Title: RECQL5 DNA helicase, Gallus gallus

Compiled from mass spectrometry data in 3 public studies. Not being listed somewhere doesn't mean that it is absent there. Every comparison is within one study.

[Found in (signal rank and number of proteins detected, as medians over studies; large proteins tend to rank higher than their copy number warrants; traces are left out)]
* DT40 cells [#2400 of 6100 (1 study)]
* bursa of Fabricius (Gallus gallus with Reticuloendotheliosis virus) [#3200 of 5600 (1 study)]

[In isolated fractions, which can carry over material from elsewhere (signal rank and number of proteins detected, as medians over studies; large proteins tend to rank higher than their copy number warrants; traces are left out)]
* DT40 cells, chromatin [#1100 of 4200 (1 study)]